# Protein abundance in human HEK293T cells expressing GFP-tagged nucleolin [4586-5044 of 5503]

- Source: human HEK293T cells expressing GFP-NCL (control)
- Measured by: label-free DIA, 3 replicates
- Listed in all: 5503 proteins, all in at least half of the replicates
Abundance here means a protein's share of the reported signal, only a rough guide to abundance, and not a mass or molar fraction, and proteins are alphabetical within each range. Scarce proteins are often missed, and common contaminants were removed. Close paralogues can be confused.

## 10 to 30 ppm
- ABHD16A
- ABHD6
- ABLIM1
- ACBD6
- ACSS3
- ACTR5
- ACTR6
- ACTR8
- ADCY3
- ADGRE5
- ADNP2
- AFF4
- AKAP10
- ANAPC10
- ANKLE2
- ANKMY2
- ANKRD16
- ANKRD27
- AP3S2
- AP5M1
- APC
- ARSA
- ATG101
- ATG16L1
- ATP13A3
- BAG1
- BBS7
- BLOC1S4
- BRD9
- BUB1B
- C3
- C4A/C4B
- CACTIN
- CALCOCO1
- CANT1
- CBLL1
- CCDC93
- CCNT2
- CCP110
- CD109
- CD46
- CD55
- CDCA2
- CDCA3
- CDCA5
- CDCA7L
- CDKN2AIPNL
- CDYL
- CEMIP2
- CENPC
- CENPE
- CFAP36
- CHCHD6
- CHMP4A
- CHMP6
- CHSY1
- CNOT4
- COA1
- COG4
- COL3A1
- COMMD10
- COX7A2L
- CP
- CRYZL1
- CTDSPL2
- CUL7
- CXXC1
- DAB2
- DAGLB
- DCAF11
- DCAF6
- DCAF8
- DCP2
- DCTD
- DDA1
- DDX12P
- DDX59
- DGKE
- DHDDS
- DHRS13
- DMAC2L
- DMXL1
- DNAJC5
- DNMT3A
- DSC2
- DSCC1
- DSN1
- DTL
- DUSP12
- EDRF1
- EIF4ENIF1
- EIPR1
- ELF2
- ELL
- EML3
- FAM114A1
- FAM98C
- FARP2
- FBXO21
- FBXO28
- FBXO46
- FHL2
- FLVCR1
- FNBP1
- GABPB1
- GDPGP1
- GGACT
- GNAI1
- GOLM1
- GPR89A/GPR89B
- GSPT2
- GTF2H1
- HAUS2
- HECTD3
- HES1
- HINT3
- HOOK3
- HOXA10
- HPS3
- IFIT5
- IFT70A
- IKBKB
- INTS4
- INTS9
- IPO13
- IQSEC1
- ITGA4
- ITGA7
- ITPR3
- ITPRID2
- JMY
- KDM5A
- KDM5B
- KIAA1143
- KLHDC4
- KLHL11
- KMT2D
- LEF1
- LGALS3BP
- LMO7
- LPCAT2
- LPGAT1
- LPP
- LRRFIP2
- LRSAM1
- LTO1
- LZTR1
- MAGEB2
- MAGI1
- MAOA
- MAP1A
- MAP2K7
- MAP3K4
- MAP4K4
- MAP7D2
- MBLAC2
- MBOAT2
- MCC
- MCFD2
- MECR
- MED13
- MED8
- MED9
- MEIS1
- MKLN1
- MON1B
- MPP7
- MTERF4
- MTFR1
- MTMR9
- MTNAP1
- MTPN
- MYO9B
- NAA80
- NAPRT
- NCS1
- NDUFAF4
- NF2
- NIBAN1
- NMNAT1
- NMT2
- NOS1AP
- NR2F6
- NSD3
- NSL1
- NSUN4
- NTHL1
- NUF2
- PACS1
- PAG1
- PANK3
- PARVA
- PATZ1
- PCCB
- PDLIM4
- PDZD11
- PDZD8
- PGS1
- PHACTR4
- PI4K2A
- PIBF1
- PKP4
- PLCG2
- PMS1
- POF1B
- POLG
- POP4
- PPP2R5A
- PPT1
- PRMT7
- PTCD2
- PTPN13
- PTPN9
- PTPRU
- PTS
- PVR
- RAB28
- RAB3A
- RAPH1
- RB1
- RBL1
- RBMX2
- RELCH
- RER1
- RETSAT
- RHOB
- RLF
- RMND1
- RNF25
- RPF1
- RPS6KA1
- RPUSD2
- RSPRY1
- RTN4IP1
- RWDD4
- RXRB
- S100A10
- S100A11
- SAP130
- SCFD2
- SDE2
- SEC62
- SELENOM
- SENP1
- SENP3
- SGPL1
- SH3GL3
- SHKBP1
- SHPRH
- SIKE1
- SIL1
- SLC12A7
- SLC25A17
- SLC25A39
- SLC26A2
- SLC30A5
- SLC35E1
- SMG7
- SNUPN
- SOS1
- SOWAHC
- SP1
- SPICE1
- SPIRE1
- SQOR
- STAM2
- STARD7
- STAT5B
- STON2
- STX6
- STXBP5
- SUMF2
- SUPT20H
- TAB2
- TADA2B
- TAF10
- TAPBP
- TATDN2
- TBC1D2B
- TCP11L1
- TDRKH
- TEAD1/TEAD4/TEAD2/…
- TFAP4
- TGFBR1
- TGFBRAP1
- THAP12
- THEM4
- TMX4
- TOMM20
- TRAPPC12
- TRAPPC2L
- TRMT61B
- TRNAU1AP
- TSC2
- TSC22D4
- TSPO
- TWNK
- UBL5
- UBL7
- UGGT2
- UIMC1
- UNC119
- USF2
- USP36
- USP4
- USP42
- VCAN
- VPS36
- WDR24
- WDTC1
- WEE1
- XPR1
- ZBED1
- ZC3H8
- ZC3HC1
- ZFYVE9
- ZGPAT
- ZNF106
- ZNF830
- ZRANB2
- ZZEF1
- ZZZ3

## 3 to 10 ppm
- ABCC5
- ABHD12
- ACSS2
- AGRN
- AKAP9
- ALG13
- ALS2
- ANXA3
- ARFGEF1
- ARGLU1
- ARHGAP12
- ARHGAP21
- ARHGEF10
- ARL15
- ARL5B/ARL5A
- ATAD2B
- ATE1
- BRD1
- C18orf21
- CABIN1
- CAMK1D
- CAMKK1
- CAMKV
- CAPN15
- CBR3
- CCDC174
- CCDC59
- CCDC8
- CCNB2
- CENPH
- CEP135
- CHMP2B
- CHURC1
- CKS1B
- CLTCL1
- COL18A1
- COQ10B
- COQ9
- CYB5R4
- DDHD1
- DPM3
- EMC9
- ERCC6
- FAM169A
- FAM83H
- FASTKD1
- FBN2
- FER
- GGA3
- GHITM
- GNB4
- GNB5
- GXYLT1
- H6PD
- HERC1
- HMG20A
- HOXA5
- HSCB
- IGSF3
- INSR
- INTS6
- KCMF1
- KIF1C
- KLHL12
- KNOP1
- MAX
- MCM10
- MED21
- MFGE8
- MLH1
- MORF4L2
- MRPS18B
- MTCL1
- MTRR
- MTX3
- N4BP1
- NSD2
- NUDT15
- PALS1
- PCCA
- PEA15
- PGGT1B
- PI4K2B
- PISD
- PLEKHG3
- PNPLA4
- POGK
- POLR1H
- POU3F1
- PRDM10
- PRKCA
- PUS3
- PYGM
- RAB2B
- RAD51AP1
- RAVER2
- RBM47
- RECQL5
- RICTOR
- RPL29
- SAMD4B
- SEC11C
- SIRT5
- SMG6
- SMTN
- SMYD3
- SP3
- SPG21
- SPRTN
- SPRYD3
- SRA1
- STIM2
- SULT1A1/SULT1A2
- SUSD5
- SV2A
- TAF5
- TASOR2
- TAX1BP1
- TBC1D10B
- TMEM41A
- TRAFD1
- TRAPPC9
- TXNDC15
- UACA
- UBAP1
- VIPAS39
- VPS13D
- WDR19
- WDR59
- WDR76
- WNK2
- YDJC
- YIPF5
- YY1
- ZBTB21
- ZNF644
- ZNHIT6